# Os06g0196300 Peroxiredoxin Q, chloroplastic, Oryza sativa [P0C5D5]

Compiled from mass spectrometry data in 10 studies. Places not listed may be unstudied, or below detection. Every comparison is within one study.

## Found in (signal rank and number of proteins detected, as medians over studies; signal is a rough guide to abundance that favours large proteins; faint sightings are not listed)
- seedling  rank 50 of 4200 (1 study)
- shoot  rank 190 of 4300 (1 study)
- shoot (Oryza sativa with Rhizoctonia solani)  rank 210 of 4300 (1 study)
- leaf  rank 200 of 2900 (7 studies, 37 to 1600)
- leaf (Oryza sativa with Schizotetranychus oryzae)  rank 85 of 510 (1 study)
- leaf (Oryza sativa with Magnaporthe oryzae)  rank 360 of 2300 (1 study)
- seed  rank 3300 of 6000 (1 study)

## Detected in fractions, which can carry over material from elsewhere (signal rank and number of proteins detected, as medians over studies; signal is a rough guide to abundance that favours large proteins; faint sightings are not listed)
- chloroplasts, membranes  rank 120 of 440 (1 study)
- shoot, extracellular vesicles (Oryza sativa with Rhizoctonia solani)  rank 590 of 3300 (1 study)
- shoot, extracellular vesicles  rank 670 of 3900 (1 study)

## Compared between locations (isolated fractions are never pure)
- seed vs leaf [Oryza sativa]: 2.9-fold lower (n=3)